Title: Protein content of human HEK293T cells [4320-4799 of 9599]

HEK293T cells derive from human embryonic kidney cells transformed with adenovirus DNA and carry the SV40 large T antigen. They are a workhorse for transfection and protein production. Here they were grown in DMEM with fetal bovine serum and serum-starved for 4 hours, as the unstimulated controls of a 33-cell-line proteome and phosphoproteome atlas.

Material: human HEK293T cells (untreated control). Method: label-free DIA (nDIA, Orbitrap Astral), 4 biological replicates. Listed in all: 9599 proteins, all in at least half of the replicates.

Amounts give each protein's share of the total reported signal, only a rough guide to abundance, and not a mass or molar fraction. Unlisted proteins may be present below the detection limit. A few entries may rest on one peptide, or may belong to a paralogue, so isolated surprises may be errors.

SLAIN2: 24 ppm; SIPA1L3: 24 ppm; MZT2A: 24 ppm; AMDHD2: 24 ppm; DNAJC12: 24 ppm; VARS2: 24 ppm; ANO10: 24 ppm; SLC31A1: 24 ppm; TARBP1: 24 ppm; CAMK1D: 24 ppm; SLC20A1: 24 ppm; CIT: 24 ppm; NAT14: 24 ppm; POLG2: 24 ppm; DUSP12: 23 ppm; CDC42EP4: 23 ppm; CRTC1: 23 ppm; MTHFR: 23 ppm.
NME7: 23 ppm; RBM15B: 23 ppm; RBMXL1: 23 ppm; MARK1: 23 ppm; TOX4: 23 ppm; RPS6KA1: 23 ppm; APOBEC3C: 23 ppm; HRAS: 23 ppm; PARP2: 23 ppm; CEP55: 23 ppm; ALKBH4: 23 ppm; NR2C2AP: 23 ppm; TIMM10: 23 ppm; TSEN15: 23 ppm; OPA3: 23 ppm; TRABD: 23 ppm; GPR107: 23 ppm; CD320: 23 ppm.
CTCF: 23 ppm; MTIF2: 23 ppm; LIMD1: 23 ppm; MRPS18C: 23 ppm; COMMD9: 23 ppm; TTI2: 23 ppm; URI1: 23 ppm; COX19: 23 ppm; ERO1B: 23 ppm; NAA30: 23 ppm; TIMP1: 23 ppm; PPP4R3B: 23 ppm; SEL1L: 23 ppm; RRP36: 23 ppm; POLR3D: 23 ppm; CMTM6: 23 ppm; GPR89A/GPR89B: 23 ppm; TBC1D5: 23 ppm.
TRIAP1: 23 ppm; PRMT7: 23 ppm; BAIAP2L1: 23 ppm; POLR2D: 23 ppm; MAP2K4: 23 ppm; EHBP1: 23 ppm; IRAK1: 23 ppm; PRPF39: 23 ppm; WDR41: 23 ppm; MARS2: 23 ppm; KDSR: 23 ppm; MACO1: 23 ppm; RPP40: 23 ppm; SNX15: 23 ppm; IVNS1ABP: 23 ppm; SMDT1: 23 ppm; STXBP4: 23 ppm; ZNF280C: 23 ppm.
SMN1: 23 ppm; ULBP2: 23 ppm; TASOR2: 23 ppm; TMEM209: 23 ppm; STX8: 23 ppm; CCNC: 23 ppm; GTF2E1: 23 ppm; RIMOC1: 23 ppm; TMEM256: 23 ppm; ERCC3: 23 ppm; BAZ2A: 23 ppm; SPAG5: 23 ppm; RBM38: 23 ppm; NPAS2: 23 ppm; PIGU: 23 ppm; ORMDL1: 23 ppm; ALG2: 23 ppm; WASHC3: 23 ppm.
SLIT2: 23 ppm; POMGNT2: 23 ppm; TDP2: 23 ppm; AURKB: 23 ppm; DNMBP: 23 ppm; SERPINB9: 23 ppm; SKA1: 23 ppm; FEZ2: 22 ppm; PEX5: 22 ppm; MCCC1: 22 ppm; CDC25C: 22 ppm; AP4S1: 22 ppm; NME2P1: 22 ppm; ACBD5: 22 ppm; UBR2: 22 ppm; LDAH: 22 ppm; FYTTD1: 22 ppm; SELENOK: 22 ppm.
FANCD2: 22 ppm; TRUB2: 22 ppm; FAM168B: 22 ppm; WDR76: 22 ppm; KIF20A: 22 ppm; ERI3: 22 ppm; FBXL12: 22 ppm; INCENP: 22 ppm; ALG1: 22 ppm; CERT1: 22 ppm; NMNAT1: 22 ppm; RFK: 22 ppm; MARK3: 22 ppm; DAP: 22 ppm; RBBP6: 22 ppm; DIAPH3: 22 ppm; C17orf75: 22 ppm; HDHD3: 22 ppm.
PDF: 22 ppm; HEMK2: 22 ppm; C19orf53: 22 ppm; ITPR2: 22 ppm; ABLIM1: 22 ppm; COG8: 22 ppm; GTPBP8: 22 ppm; ASRGL1: 22 ppm; FIGNL1: 22 ppm; PLCD3: 22 ppm; KIDINS220: 22 ppm; AGA: 22 ppm; GTF2H4: 22 ppm; AFF4: 22 ppm; TOLLIP: 22 ppm; ORC6: 22 ppm; GOLGA3: 22 ppm; WDFY1: 22 ppm.
TMEM192: 22 ppm; USP36: 22 ppm; FITM2: 22 ppm; SETX: 22 ppm; PRKAB1: 22 ppm; KIF14: 22 ppm; WDR81: 22 ppm; ITSN2: 22 ppm; PAWR: 22 ppm; SERINC1: 22 ppm; SLC30A1: 22 ppm; CCNA2: 22 ppm; MXRA7: 22 ppm; MTARC1: 22 ppm; MTMR1: 22 ppm; TRIM65: 22 ppm; RAC3: 22 ppm; CNBP: 22 ppm.
FOCAD: 22 ppm; RANBP6: 22 ppm; MTM1: 22 ppm; SPNS1: 22 ppm; GRN: 22 ppm; ARFGAP3: 22 ppm; RBMX2: 22 ppm; SMIM20: 22 ppm; PMF1: 22 ppm; APAF1: 22 ppm; SMCR8: 22 ppm; ARHGEF6: 22 ppm; RNF14: 22 ppm; TMEM223: 22 ppm; SLBP: 22 ppm; COX16: 22 ppm; SLC5A6: 22 ppm; UBE2J1: 22 ppm.
CD59: 22 ppm; STX6: 22 ppm; PDE4DIP: 22 ppm; PHC2: 22 ppm; PIP5K1A: 22 ppm; ZFYVE16: 22 ppm; VPS13A: 22 ppm; ZMAT2: 22 ppm; PRDM10: 22 ppm; DHX34: 22 ppm; GPATCH11: 22 ppm; TAOK3: 22 ppm; EMC10: 22 ppm; GCC2: 22 ppm; MAP2K3: 22 ppm; B4GALT1: 22 ppm; ESRRG: 22 ppm; MED11: 22 ppm.
FUCA2: 22 ppm; PLA2G4A: 22 ppm; SLF1: 22 ppm; MICAL3: 22 ppm; STX10: 22 ppm; RNF214: 22 ppm; HIP1: 22 ppm; TTC5: 22 ppm; KIAA1143: 22 ppm; ARL6: 22 ppm; EDRF1: 22 ppm; PHKG2: 21 ppm; CYTH2: 21 ppm; MAP2K7: 21 ppm; C3orf38: 21 ppm; HEMK1: 21 ppm; FIBP: 21 ppm; PPCDC: 21 ppm.
THOC7: 21 ppm; TMEM50A: 21 ppm; NHSL3: 21 ppm; DCTN6: 21 ppm; TMBIM6: 21 ppm; NES: 21 ppm; TRMT61B: 21 ppm; JMJD6: 21 ppm; GID8: 21 ppm; NSMCE2: 21 ppm; MMS22L: 21 ppm; POLR3F: 21 ppm; MRTFB: 21 ppm; OXR1: 21 ppm; ANKMY2: 21 ppm; LIN54: 21 ppm; TUT4: 21 ppm; VPS26C: 21 ppm.
PARD6G: 21 ppm; SPECC1L: 21 ppm; CDK5RAP1: 21 ppm; HECW2: 21 ppm; VPS37A: 21 ppm; ELL: 21 ppm; GIT2: 21 ppm; RSL24D1: 21 ppm; CCNYL1: 21 ppm; MED14: 21 ppm; CARMIL1: 21 ppm; PARVB: 21 ppm; VAMP2: 21 ppm; GTF2E2: 21 ppm; COG3: 21 ppm; SHARPIN: 21 ppm; MRGBP: 21 ppm; ERCC4: 21 ppm.
NBAS: 21 ppm; WARS2: 21 ppm; DICER1: 21 ppm; SMC5: 21 ppm; INTS4: 21 ppm; MTG1: 21 ppm; COL4A2: 21 ppm; DHTKD1: 21 ppm; XRCC4: 21 ppm; DCUN1D1: 21 ppm; GOLGA4: 21 ppm; GON4L: 21 ppm; OTUD4: 21 ppm; ELAVL4: 21 ppm; TBPL1: 21 ppm; CACUL1: 21 ppm; MOB1A: 21 ppm; TATDN3: 21 ppm.
PTPMT1: 21 ppm; FSAF1: 21 ppm; RAB34: 21 ppm; EPN3: 21 ppm; RPL22L1: 21 ppm; POMP: 21 ppm; MPV17: 21 ppm; CFAP298: 21 ppm; SLC30A9: 21 ppm; ZNF318: 21 ppm; RSBN1L: 21 ppm; SVIP: 21 ppm; LETMD1: 21 ppm; MAU2: 21 ppm; NUDT12: 21 ppm; SPC25: 21 ppm; UBAC1: 21 ppm; CC2D1B: 21 ppm.
AKAP8L: 21 ppm; TAF12: 21 ppm; ACSS2: 21 ppm; CHM: 21 ppm; LRSAM1: 21 ppm; CRYBG3: 21 ppm; NDUFA3: 21 ppm; PKP2: 21 ppm; SLC44A1: 21 ppm; SH2D4A: 21 ppm; GOSR1: 21 ppm; KLHL11: 21 ppm; MTMR6: 21 ppm; ABHD16A: 21 ppm; URGCP: 21 ppm; LOX: 21 ppm; RANBP10: 21 ppm; RPUSD3: 21 ppm.
DSN1: 21 ppm; ERCC6: 21 ppm; CDCA5: 21 ppm; AAK1: 21 ppm; MAST2: 21 ppm; METTL15: 21 ppm; PFKFB2: 21 ppm; HIC2: 21 ppm; RINT1: 21 ppm; PHLDB2: 21 ppm; CHCHD4: 21 ppm; CAMSAP1: 21 ppm; LRRC8A: 21 ppm; PRKD2: 21 ppm; SLC33A1: 20 ppm; LRRC42: 20 ppm; PREPL: 20 ppm; CRLF3: 20 ppm.
ASAP1: 20 ppm; BRIP1: 20 ppm; ACAD11: 20 ppm; GTPBP3: 20 ppm; PCCA: 20 ppm; DDX11: 20 ppm; DNAJC17: 20 ppm; HMGN2: 20 ppm; DIAPH2: 20 ppm; ERCC1: 20 ppm; TRIM47: 20 ppm; YJU2: 20 ppm; BRD7: 20 ppm; TACC2: 20 ppm; ACSS1: 20 ppm; OMA1: 20 ppm; LRRC41: 20 ppm; CRELD2: 20 ppm.
NFYA: 20 ppm; SKP2: 20 ppm; IFT74: 20 ppm; UCK1: 20 ppm; NMRK1: 20 ppm; SFXN2: 20 ppm; MAN2A1: 20 ppm; CCN1: 20 ppm; TIMM21: 20 ppm; ZNG1A: 20 ppm; DYRK1B: 20 ppm; KIF21A: 20 ppm; TCF25: 20 ppm; PARS2: 20 ppm; DIPK2A: 20 ppm; SDHC: 20 ppm; ABCB6: 20 ppm; CETN2: 20 ppm.
CROCC: 20 ppm; ANXA3: 20 ppm; NCOR1: 20 ppm; TOR1B: 20 ppm; SESN2: 20 ppm; ZWINT: 20 ppm; PACS1: 20 ppm; ATG101: 20 ppm; RRN3: 20 ppm; TOM1L2: 20 ppm; LTN1: 20 ppm; EBF3: 20 ppm; L1RE1: 20 ppm; OTUD7B: 20 ppm; MIOS: 20 ppm; CTNNAL1: 20 ppm; POLR2K: 20 ppm; ZHX2: 20 ppm.
TSPYL1: 20 ppm; HPS6: 20 ppm; TRMT11: 20 ppm; RNF123: 20 ppm; EFR3A: 20 ppm; FAM169A: 20 ppm; TBP: 20 ppm; SLC12A4: 20 ppm; CYP20A1: 20 ppm; AMZ2: 20 ppm; GPC1: 20 ppm; KLF3: 20 ppm; SYNJ2: 20 ppm; GCAT: 20 ppm; TRADD: 20 ppm; USP34: 20 ppm; PTAR1: 20 ppm; TAF5: 20 ppm.
NUP58: 20 ppm; MAPRE3: 20 ppm; LAMTOR2: 20 ppm; TFE3: 20 ppm; LGSN: 20 ppm; TAF9B: 20 ppm; FNBP1L: 20 ppm; BOLA3: 20 ppm; MAGED1: 20 ppm; BBS7: 20 ppm; HERC2: 20 ppm; SELENOI: 20 ppm; CAPN7: 20 ppm; BLTP3A: 20 ppm; DOLK: 20 ppm; PNPLA6: 20 ppm; TAPBP: 20 ppm; PDCD2: 20 ppm.
STAMBPL1: 20 ppm; RTL8A: 20 ppm; CCDC9: 20 ppm; MFSD1: 20 ppm; RBM6: 20 ppm; RABEP2: 20 ppm; NOA1: 20 ppm; MYO5A: 20 ppm; SCFD2: 20 ppm; VRK2: 20 ppm; H3C15: 20 ppm; ZBTB14: 20 ppm; ZCCHC10: 20 ppm; GNPDA2: 20 ppm; CAMSAP2: 20 ppm; ARL15: 20 ppm; CA8: 20 ppm; PUM2: 20 ppm.
FKBP7: 20 ppm; MAN1A1: 20 ppm; ADAT3: 20 ppm; TRIM4: 20 ppm; LAGE3: 20 ppm; INTS15: 19 ppm; TRMU: 19 ppm; CHMP6: 19 ppm; CAB39L: 19 ppm; SNIP1: 19 ppm; FAM120B: 19 ppm; KAT7: 19 ppm; WDCP: 19 ppm; REEP4: 19 ppm; GALE: 19 ppm; UBR1: 19 ppm; SH3BP1: 19 ppm; EIF4ENIF1: 19 ppm.
DCP1B: 19 ppm; DUS1L: 19 ppm; OBSL1: 19 ppm; TBX3: 19 ppm; PI4KB: 19 ppm; MSRB3: 19 ppm; EP400: 19 ppm; KIAA1191: 19 ppm; ZCRB1: 19 ppm; ARHGEF18: 19 ppm; MAP4K5: 19 ppm; FCGRT: 19 ppm; HAUS8: 19 ppm; PCGF6: 19 ppm; TMED8: 19 ppm; POLR3K: 19 ppm; MYOF: 19 ppm; PCNT: 19 ppm.
TRIOBP: 19 ppm; INTS6: 19 ppm; HAUS3: 19 ppm; AKT2: 19 ppm; DNAJC21: 19 ppm; DSCC1: 19 ppm; BAK1: 19 ppm; MED16: 19 ppm; LIMS1: 19 ppm; MKLN1: 19 ppm; TOR1A: 19 ppm; USE1: 19 ppm.